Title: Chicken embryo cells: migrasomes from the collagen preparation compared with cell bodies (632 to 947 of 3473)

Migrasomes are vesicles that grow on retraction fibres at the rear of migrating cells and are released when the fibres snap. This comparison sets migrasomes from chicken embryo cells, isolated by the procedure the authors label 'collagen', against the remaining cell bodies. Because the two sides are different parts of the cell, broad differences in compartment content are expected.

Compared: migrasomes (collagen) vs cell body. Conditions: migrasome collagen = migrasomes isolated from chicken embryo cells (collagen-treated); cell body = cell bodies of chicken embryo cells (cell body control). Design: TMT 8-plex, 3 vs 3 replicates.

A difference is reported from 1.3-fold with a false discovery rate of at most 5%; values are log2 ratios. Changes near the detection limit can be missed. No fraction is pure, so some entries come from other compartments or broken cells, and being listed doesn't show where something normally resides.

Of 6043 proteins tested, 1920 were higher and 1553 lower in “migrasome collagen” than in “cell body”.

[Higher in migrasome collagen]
LOC100857622 EXPERA domain-containing protein | +1.8
CIB4 Uncharacterized protein | +1.8
A0A1D5P1A5 Collagen triple helix repeat containing 1 | +1.8
TMTC3 Dolichyl-phosphate-mannose--protein mannosyltransferase | +1.8
MMRN1 Uncharacterized protein | +1.8
FSTL1 Uncharacterized protein | +1.8
GIMAP1-GIMAP5 AIG1-type G domain-containing protein | +1.8
GRAMD1C GRAM domain containing 1C | +1.8
LAMC1 Uncharacterized protein | +1.8
SCARB2 Uncharacterized protein | +1.8
PDIA5 Uncharacterized protein | +1.8
GNA13 Uncharacterized protein | +1.8
SARAF Store-operated calcium entry-associated regulatory factor | +1.8
A0A3Q2UD98 EMI domain-containing protein | +1.8
RBP4 Retinol-binding protein 4 | +1.8
AKAP12 Uncharacterized protein | +1.8
UPK1B Tetraspanin | +1.8
CDH5 Cadherin-5 | +1.8
TAPT1 Transmembrane anterior posterior transformation protein 1 homolog | +1.8
TOR1AIP2 Torsin 1A interacting protein 2 | +1.8
TPST1 Protein-tyrosine sulfotransferase | +1.8
HSD17B12 Uncharacterized protein | +1.8
GLT8D2 Uncharacterized protein | +1.8
TSPAN6 Tetraspanin | +1.8
LPGAT1 Lysophosphatidylglycerol acyltransferase 1 | +1.8
VKORC1L1 Vitamin-K-epoxide reductase (warfarin-sensitive) | +1.8
EXTL2 Glyco_transf_64 domain-containing protein | +1.8
FKBP10 Peptidylprolyl isomerase | +1.8
CYP20A1 Uncharacterized protein | +1.8
CALR Calreticulin | +1.8
ECE-1 Endothelin-converting enzyme 1 | +1.8
SLIT3 Uncharacterized protein | +1.8
GNPTG PRKCSH_1 domain-containing protein | +1.8
COLEC10 Collectin-10 | +1.8
PXDN Peroxidase | +1.8
TRPV2 ANK_REP_REGION domain-containing protein | +1.8
FARP1 FERM, ARHGEF and pleckstrin domain-containing protein 1 | +1.7
APOB Apolipoprotein B | +1.7
CHST6 Sulfotransferase | +1.7
GALNT11 Polypeptide N-acetylgalactosaminyltransferase | +1.7
DNAJC10 DnaJ homolog subfamily C member 10 | +1.7
ANO5 Anoctamin | +1.7
MARCKS Myristoylated alanine-rich C-kinase substrate | +1.7
UNC5B Netrin receptor UNC5 | +1.7
GP1BB LRRCT domain-containing protein | +1.7
ARSK Arylsulfatase K | +1.7
CD34 Uncharacterized protein | +1.7
CLPTM1L Cleft lip and palate transmembrane protein 1-like protein | +1.7
MAN1A1 alpha-1,2-Mannosidase | +1.7
A0A3Q2U4N3 Porcupine O-acyltransferase | +1.7
SORCS2 PKD domain-containing protein | +1.7
ERMP1 Peptidase_M28 domain-containing protein | +1.7
TMEM100 Uncharacterized protein | +1.7
TMC7 Transmembrane channel-like protein | +1.7
PDGFRB Receptor protein-tyrosine kinase | +1.7
EMC7 ER membrane protein complex subunit 7 | +1.7
LAMA4 Uncharacterized protein | +1.7
APOC3 Apolipoprotein C-III | +1.7
SNTA1 Uncharacterized protein | +1.7
MGAT4C Alpha-1,6-mannosyl-glycoprotein 4-beta-N-acetylglucosaminyltransferase | +1.7
AEBP1 F5/8 type C domain-containing protein | +1.7
LMF2 Lipase maturation factor | +1.7
THBS2 Thrombospondin-2 | +1.7
MMP2 72 kDa type IV collagenase | +1.7
A0A3Q2UHW3 Guanine nucleotide-binding protein subunit gamma | +1.7
A0A1D5NY55 Peptidylprolyl isomerase | +1.7
TLR7 TLR7 | +1.7
GLCE Heparosan-N-sulfate-glucuronate 5-epimerase | +1.7
SEL1L Fibronectin type-II domain-containing protein | +1.7
PLXND1 Sema domain-containing protein | +1.7
PRDX4 Peroxiredoxin 4 | +1.7
ALG9 Mannosyltransferase | +1.7
NCX1 Na(+)/Ca(2+)-exchange protein 1 | +1.7
PLXNC1 Sema domain-containing protein | +1.7
BNAS1 BASH/BLNK N-terminal associated protein 1 | +1.7
CFD Peptidase S1 domain-containing protein | +1.7
GNAQ Uncharacterized protein | +1.7
PTPRS Protein-tyrosine-phosphatase | +1.7
ATP13A1 Cation-transporting ATPase | +1.7
TMX4 Thioredoxin domain-containing protein | +1.7
CACHD1 VWFA domain-containing protein | +1.7
ALG3 Dol-P-Man:Man(5)GlcNAc(2)-PP-Dol alpha-1,3-mannosyltransferase | +1.7
CXCL12 C-X-C motif chemokine 12 | +1.7
PIGH Phosphatidylinositol N-acetylglucosaminyltransferase | +1.7
EXTL3 Uncharacterized protein | +1.7
DYSF Uncharacterized protein | +1.7
TGFBR3 ZP domain-containing protein | +1.7
ITGB3 Integrin beta | +1.7
TMEM214 Uncharacterized protein | +1.7
IKBIP Uncharacterized protein | +1.7
FMNL1 Uncharacterized protein | +1.7
FAR2 Fatty acyl-CoA reductase | +1.7
A0A1L1RT72 N-acetylglucosaminyldiphosphodolichol N-acetylglucosaminyltransferase | +1.7
GNG2 Guanine nucleotide-binding protein subunit gamma | +1.7
UNC5C Netrin receptor UNC5 | +1.7
SEC61A1 Plug_translocon domain-containing protein | +1.7
PLVAP Uncharacterized protein | +1.7
P81476 Ribonuclease CL2 | +1.7
ERGIC3 Uncharacterized protein | +1.7
RPL24 TRASH domain-containing protein | +1.7
SMARCA1 Uncharacterized protein | +1.7
DSE Uncharacterized protein | +1.7
LAMP1 Lysosome-associated membrane glycoprotein 1 | +1.7
CERCAM Uncharacterized protein | +1.7
IGSF21 Ig-like domain-containing protein | +1.7
FRMD1 FERM domain-containing protein | +1.7
MXRA8 Matrix remodeling-associated protein 8 | +1.7
WFS1 Uncharacterized protein | +1.7
HSP90B1 Endoplasmin | +1.7
CD36 Glycoprotein IIIb | +1.7
SRPRB Signal recognition particle receptor subunit beta | +1.7
METTL7A Methyltransf_11 domain-containing protein | +1.7
GNB4 WD_REPEATS_REGION domain-containing protein | +1.7
FKBP9 Peptidylprolyl isomerase | +1.7
TEX264 Uncharacterized protein | +1.7
E1BTA1 GPI ethanolamine phosphate transferase 3 | +1.7
KIAA2013 Uncharacterized protein | +1.7
TMED7 GOLD domain-containing protein | +1.7
RPL8 60S ribosomal protein L8 | +1.7
MAN2A1 Alpha-mannosidase | +1.7
BFAR Uncharacterized protein | +1.7
ALG1 Glycos_transf_1 domain-containing protein | +1.7
NENF Cytochrome b5 heme-binding domain-containing protein | +1.7
CYP2J22 Uncharacterized protein | +1.7
DOLPP1 Dolichyldiphosphatase | +1.7
TMEM206 Proton-activated chloride channel | +1.7
PIGK GPI-anchor transamidase | +1.7
NT5E Ecto-5'-nucleotidase | +1.7
PTN Pleiotrophin | +1.7
TNFRSF1B Uncharacterized protein | +1.7
ERGIC2 Uncharacterized protein | +1.7
LOC768350 Ig-like domain-containing protein | +1.7
C18H17orf62 Essential for reactive oxygen species protein | +1.7
A0A1D5NYP5 Cytochrome P450 family 7 subfamily B member 1 | +1.7
CD151 Tetraspanin | +1.7
CACNA2D2 VWFA domain-containing protein | +1.7
ABCC10 Uncharacterized protein | +1.7
SACM1L SAC domain-containing protein | +1.7
A0A3Q2U320 Carboxypeptidase X, M14 family member 2 | +1.7
ABCA1 Uncharacterized protein | +1.7
BSG Basigin | +1.7
A0A3Q2UKP2 Uncharacterized protein | +1.6
GPR180 GpcrRhopsn4 domain-containing protein | +1.6
EGFLAM Uncharacterized protein | +1.6
ACE Angiotensin-converting enzyme | +1.6
POMGNT1 Protein O-linked-mannose beta-1,2-N-acetylglucosaminyltransferase 1 | +1.6
LAMA1 Uncharacterized protein | +1.6
PIGB Mannosyltransferase | +1.6
MFSD10 MFS domain-containing protein | +1.6
STX2 t-SNARE coiled-coil homology domain-containing protein | +1.6
TMTC4 Dolichyl-phosphate-mannose--protein mannosyltransferase | +1.6
ERLEC1 Uncharacterized protein | +1.6
P02789 Ovotransferrin | +1.6
SERPINB14C Ovalbumin-related protein X | +1.6
GPR107 Uncharacterized protein | +1.6
NUP210 Uncharacterized protein | +1.6
SPTLC2 Aminotran_1_2 domain-containing protein | +1.6
DAAM2 Disheveled-associated activator of morphogenesis 2 | +1.6

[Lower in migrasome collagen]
EHMT1 Uncharacterized protein | -1.2
PKP1 Uncharacterized protein | -1.2
CBLB E3 ubiquitin-protein ligase CBL | -1.2
HYPK HYPK_UBA domain-containing protein | -1.2
CEP170B CEP170_C domain-containing protein | -1.2
ARG2 Arginase | -1.2
RPRD1B Cell-cycle related and expression-elevated protein in tumor | -1.2
IFRD1 Uncharacterized protein | -1.2
CETN3 Uncharacterized protein | -1.2
GABARAPL1 Uncharacterized protein | -1.2
NWD1 WD_REPEATS_REGION domain-containing protein | -1.2
MAD1L1 Uncharacterized protein | -1.2
SUPT6H Transcription elongation factor spt6 | -1.2
PROSER2 Uncharacterized protein | -1.2
PTK2B Non-specific protein-tyrosine kinase | -1.2
LOC107052389 4F5 domain-containing protein | -1.2
KHDRBS3 KH domain-containing protein | -1.2
SMARCC2 Uncharacterized protein | -1.2
NCOR2 Uncharacterized protein | -1.2
HDGFRP2 PWWP domain-containing protein | -1.2
TARDBP TAR DNA-binding protein 43 | -1.2
JUN Proto-oncogene c-Jun | -1.2
MPHOSPH10 U3 small nucleolar ribonucleoprotein protein MPP10 | -1.2
A0A3Q2U9H1 CRAL_TRIO_N domain-containing protein | -1.2
NUFIP2 Uncharacterized protein | -1.2
CWF19L2 Uncharacterized protein | -1.2
RBM3 RRM domain-containing protein | -1.2
HDGFRP3 PWWP domain-containing protein | -1.2
SIKE1 Uncharacterized protein | -1.2
AACS Acetoacetyl-CoA synthetase | -1.2
H9L332 Uncharacterized protein | -1.2
PPIL4 Peptidyl-prolyl cis-trans isomerase | -1.2
AAGAB Uncharacterized protein | -1.2
TMF1 TMF_TATA_bd domain-containing protein | -1.2
MAK16 Protein MAK16 homolog | -1.2
TRRAP Uncharacterized protein | -1.2
RAB11FIP1 Uncharacterized protein | -1.2
BOP1 Ribosome biogenesis protein BOP1 | -1.2
CTSV Uncharacterized protein | -1.2
ETNK1 Uncharacterized protein | -1.2
C3H8ORF80 Uncharacterized protein | -1.2
RCC1 Uncharacterized protein | -1.2
CBLL1 RING-type E3 ubiquitin transferase | -1.2
RSRC2 SMAP domain-containing protein | -1.2
RBBP4 Histone-binding protein RBBP4 | -1.2
PHLDA2 PH domain-containing protein | -1.2
ZC3H11B Uncharacterized protein | -1.1
ASTL Astacin-like metalloendopeptidase | -1.1
RIOK3 Serine/threonine-protein kinase RIO3 | -1.1
ASL2 Argininosuccinate lyase | -1.1
A0A3Q2TSV4 SAFB like transcription modulator | -1.1
ASNS Asparagine synthetase [glutamine-hydrolyzing] | -1.1
CPSF2 Cleavage and polyadenylation specificity factor subunit 2 | -1.1
NUP58 Uncharacterized protein | -1.1
WAC WW domain-containing protein | -1.1
NCBP3 Nuclear cap-binding protein subunit 3 | -1.1
UBE2R2 UBC core domain-containing protein | -1.1
ILF3 Uncharacterized protein | -1.1
USP36 USP domain-containing protein | -1.1
RFLNB Uncharacterized protein | -1.1
LGALS2 Galectin | -1.1
YTHDF2 YTH domain-containing protein | -1.1
UBTF Uncharacterized protein | -1.1
CBX5 Uncharacterized protein | -1.1
SYNJ2BP PDZ domain-containing protein | -1.1
SDC1 Syndecan | -1.1
NCOA5 RRM domain-containing protein | -1.1
ALDOC Fructose-bisphosphate aldolase | -1.1
SRSF10 RRM domain-containing protein | -1.1
SMU1 WD40 repeat-containing protein SMU1 | -1.1
LOC100859645 Glutathione transferase | -1.1
U2SURP Uncharacterized protein | -1.1
NOP2 SAM_MT_RSMB_NOP domain-containing protein | -1.1
AKAP1 Tudor domain-containing protein | -1.1
SYAP1 BSD domain-containing protein | -1.1
TTC39A TPR_REGION domain-containing protein | -1.1
EFHD1 EF hand-containing protein 1 | -1.1
CDC34 UBC core domain-containing protein | -1.1
ENY2 Transcription and mRNA export factor ENY2 | -1.1
THOC7 THO complex subunit 7 homolog | -1.1
HDGF PWWP domain-containing protein | -1.1
RAE1 Rae1 protein homolog | -1.1
GLYR1 Glyoxylate reductase 1 homolog | -1.1
REQ Zinc finger protein ubi-d4 | -1.1
GATAD2B GATA-type domain-containing protein | -1.1
RBM7 RRM domain-containing protein | -1.1
BAIAP2L1 Uncharacterized protein | -1.1
TMPO Uncharacterized protein | -1.1
RRP9 WD_REPEATS_REGION domain-containing protein | -1.1
NOL10 Nucleolar protein 10 | -1.1
PPP1R8 FHA domain-containing protein | -1.1
FLNB Uncharacterized protein | -1.1
BCL10 CARD domain-containing protein | -1.1
TMEM11 Transmembrane protein 11, mitochondrial | -1.1
LYAR LIM zinc-binding domain-containing protein | -1.1
HIP1R Uncharacterized protein | -1.1
RRP15 RRP15-like protein | -1.1
PCNP PEST proteolytic signal-containing nuclear protein | -1.1
THBS1 Uncharacterized protein | -1.1
RBM33 RRM domain-containing protein | -1.1
MAFK Transcription factor MafK | -1.1
ARFGAP1 Arf-GAP domain-containing protein | -1.1
DPY30 Uncharacterized protein | -1.1
LUC7L2 Uncharacterized protein | -1.1
GABPB1 ANK_REP_REGION domain-containing protein | -1.1
A0A1D5PZM0 Uncharacterized protein | -1.1
AIM1L Uncharacterized protein | -1.1
C4HXorf56 STING ER exit protein | -1.1
CLIC5 Chloride intracellular channel protein | -1.1
PSIP1 Lens epithelium-derived growth factor | -1.1
THOC2 THO complex subunit 2 | -1.1
MEAF6 Chromatin modification-related protein MEAF6 | -1.1
NAT10 RNA cytidine acetyltransferase | -1.1
NUP214 Uncharacterized protein | -1.1
LUC7L3 Uncharacterized protein | -1.1
NUDT21 Nudix hydrolase domain-containing protein | -1.1
ACOT11 Uncharacterized protein | -1.1
TBPL2 Uncharacterized protein | -1.1
UPP1 Uridine phosphorylase | -1.1
LOC107057625 Uncharacterized protein | -1.1
SNRPA1 LRRcap domain-containing protein | -1.1
ZFR2 DZF domain-containing protein | -1.1
GPBP1L1 Uncharacterized protein | -1.1
MSI1 Uncharacterized protein | -1.1
EPN3 ENTH domain-containing protein | -1.1
SNX12 PX domain-containing protein | -1.1
MYO1E Uncharacterized protein | -1.1
RBM47 RNA-binding motif protein 47 | -1.0
BRMS1L Breast cancer metastasis-suppressor 1-like protein | -1.0
VRK1 Protein kinase domain-containing protein | -1.0
ARHGEF5 Uncharacterized protein | -1.0
ZNF687 Uncharacterized protein | -1.0
SERPINB6 SERPIN domain-containing protein | -1.0
AVL9 UDENN domain-containing protein | -1.0
FAHD1 FAA_hydrolase domain-containing protein | -1.0
NPLOC4 Uncharacterized protein | -1.0
A0A3Q2UHT5 S-AdoMet_synt_C domain-containing protein | -1.0
ARHGAP12 Uncharacterized protein | -1.0
A0A3Q2TUG0 cwf21 domain-containing protein | -1.0
LRRC59 Leucine-rich repeat-containing protein 59 | -1.0
HNRNPA3 Uncharacterized protein | -1.0
FAM192A FAM192A_Fyv6_N domain-containing protein | -1.0
SELENBP1L3 Methanethiol oxidase | -1.0
SMNDC1 Tudor domain-containing protein | -1.0
R3HDM2 Uncharacterized protein | -1.0
ATAD1 AAA domain-containing protein | -1.0
ARFGAP2 Arf-GAP domain-containing protein | -1.0
YTHDC1 YTH domain-containing protein | -1.0
LOC100859302 TFIIS N-terminal domain-containing protein | -1.0
ALDOB Fructose-bisphosphate aldolase B | -1.0
ADSSL1 Adenylosuccinate synthetase isozyme 1 | -1.0
BCAT1 Branched-chain-amino-acid aminotransferase | -1.0
C7H2ORF76 Uncharacterized protein | -1.0
MPHOSPH6 Uncharacterized protein | -1.0
C9orf142 Uncharacterized protein | -1.0
TTC38 Tetratricopeptide repeat protein 38 | -1.0
VAPB MSP domain-containing protein | -1.0
CCNT1 Cyclin-T1 | -1.0